Proteins co-immunoprecipitating with endogenous Regnase-1 from activated mouse bone marrow-derived mast cells

Regnase-1 (encoded by Zc3h12a) is an RNA-binding endoribonuclease that degrades specific mRNAs, including inflammatory transcripts such as Tnf. Mast cells were grown from mouse bone marrow, activated with PMA and ionomycin for one hour, and endogenous Regnase-1 was immunoprecipitated with a specific antibody. The recovered proteins were compared with a matched mouse IgG isotype control pull-down by label-free mass spectrometry.

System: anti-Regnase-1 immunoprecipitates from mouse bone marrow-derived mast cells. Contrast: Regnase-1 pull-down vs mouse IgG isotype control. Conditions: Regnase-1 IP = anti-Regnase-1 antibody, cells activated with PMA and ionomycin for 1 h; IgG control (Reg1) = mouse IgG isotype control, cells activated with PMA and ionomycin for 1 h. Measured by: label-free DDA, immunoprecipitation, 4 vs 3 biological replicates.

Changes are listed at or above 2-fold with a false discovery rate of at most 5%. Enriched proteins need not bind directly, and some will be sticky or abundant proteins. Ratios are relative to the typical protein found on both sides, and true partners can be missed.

Of 174 proteins tested, 2 were enriched.

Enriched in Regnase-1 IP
gene name	name	factor	same direction in	q
Zc3h12c	Probable ribonuclease ZC3H12C	10x	4/4	0.002

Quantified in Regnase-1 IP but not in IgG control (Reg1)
gene	protein name	replicates detected
Zc3h12a	Endoribonuclease ZC3H12A	4/4

The bait itself was detected only in the specific pull-down. The most enriched partner is its paralogue Regnase-3 (ZC3H12C), which fits the study's finding that the Regnase-3 PIN nuclease domain is needed for its interaction with Regnase-1. The mitochondrial enzyme DBT is also enriched, but a physical link to Regnase-1 is not obvious and it may be a non-specific binder.